Os02g0816500 – Tubulin-specific chaperone A in Oryza sativa

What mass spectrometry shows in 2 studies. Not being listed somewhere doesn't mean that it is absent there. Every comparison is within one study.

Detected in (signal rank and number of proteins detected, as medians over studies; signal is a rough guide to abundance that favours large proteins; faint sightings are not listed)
shoot [#1400 of 4300 (1 study)]
shoot (Oryza sativa with Rhizoctonia solani) [#1600 of 4300 (1 study)]
leaf [#4200 of 6200 (1 study)]